# Saccharomyces cerevisiae AP-3 complex subunit delta (APL5)

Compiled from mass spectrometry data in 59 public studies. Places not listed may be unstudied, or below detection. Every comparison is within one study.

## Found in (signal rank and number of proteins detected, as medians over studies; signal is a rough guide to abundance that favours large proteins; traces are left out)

* cultured cells  #1400 of 3500 (55 studies, middle half 1100 to 1800)
* colonies  #1600 of 2500 (1 study)

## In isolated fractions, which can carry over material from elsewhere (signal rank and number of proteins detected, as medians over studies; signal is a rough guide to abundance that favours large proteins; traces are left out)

* cultured cells, 78,000 g pellet  #460 of 2800 (1 study)
* cultured cells, carbonate-washed membranes  #630 of 2900 (1 study)
* cultured cells, insoluble fraction  #770 of 3300 (1 study)
* cultured cells, cytosol  #690 of 2600 (1 study)
* cultured cells, crude membranes  #840 of 3500 (1 study)

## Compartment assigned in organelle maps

* golgi apparatus  yeast cells
* Golgi apparatus  yeast cells

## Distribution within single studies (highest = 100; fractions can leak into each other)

* fractions of cultured cells: 78,000 g pellet 100, cytosol 70, 24,000 g pellet 40, 12,000 g pellet 30, down to 3,000 g pellet 13

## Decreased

* Saccharomyces cerevisiae cells grown in synthetic complete glucose medium; ups1Δ vs wild type: 1.9-fold (n=4)
* clarified lysate of Saccharomyces cerevisiae BY4742 cells from log-phase culture; desiccated and rehydrated soluble fraction vs total lysate: 2.3-fold (n=3)

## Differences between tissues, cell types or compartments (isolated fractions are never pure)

* Saccharomyces cerevisiae cells expressing Elo3 bait grown in SCD complete medium; Elo3-isolated ER membranes vs whole cell lysate: 1.8-fold higher (n=3)
* Saccharomyces cerevisiae cells expressing Rtn1 bait grown in SCD complete medium; Rtn1-isolated ER membranes vs whole cell lysate: 1.8-fold higher (n=3)

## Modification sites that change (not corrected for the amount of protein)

* S700 phosphorylation (Q08951): Saccharomyces cerevisiae wild-type cells grown in synthetic dextrose complete medium; nitrogen starvation vs exponential growth, wild type: 1.8-fold lower (n=6)
* S700 and/or S703 phosphorylation (Q08951): Saccharomyces cerevisiae cells grown in SD medium; 8 days of starvation vs exponential growth, both untreated: quantified only in day 8 untreated (n=3)
* S703 phosphorylation (Q08951): Saccharomyces cerevisiae cells grown in synthetic dextrose complete medium; rapamycin for 1 h vs untreated, in npr1 deletion cells: 1.8-fold lower (n=3)
* S703 phosphorylation (Q08951): Saccharomyces cerevisiae BY4741 cells; starvation vs exponential growth: 1.6-fold higher (n=2)
* S727 phosphorylation (Q08951): Saccharomyces cerevisiae wild-type cells grown in synthetic dextrose complete medium; nitrogen starvation vs exponential growth, wild type: 1.6-fold higher (n=6)
* S755 phosphorylation (Q08951): Saccharomyces cerevisiae cells grown in SD medium; 8 days of starvation vs exponential growth, both untreated: 4.9-fold higher (n=3)
* S755 phosphorylation (Q08951): Saccharomyces cerevisiae cells grown in SD medium; heat shock vs exponential growth, both untreated: 2.7-fold higher (n=3)
* S798 phosphorylation (Q08951): Saccharomyces cerevisiae BY4741 cells; starvation vs exponential growth: 3.4-fold lower (n=2)
* S929 phosphorylation (Q08951): Saccharomyces cerevisiae cells grown in SD medium; 8 days of starvation vs exponential growth, both untreated: quantified only in day 8 untreated (n=3)
* T702 phosphorylation (Q08951): Saccharomyces cerevisiae wild-type cells grown in synthetic dextrose complete medium; nitrogen starvation vs exponential growth, wild type: 2.4-fold lower (n=6)
* T930 phosphorylation (Q08951): Saccharomyces cerevisiae cells grown in synthetic dextrose complete medium; rapamycin for 1 h vs untreated, in npr1 deletion cells: 2.4-fold higher (n=3)
* T930 phosphorylation (Q08951): Saccharomyces cerevisiae wild-type cells grown in synthetic dextrose complete medium; nitrogen starvation vs exponential growth, wild type: 1.7-fold higher (n=6)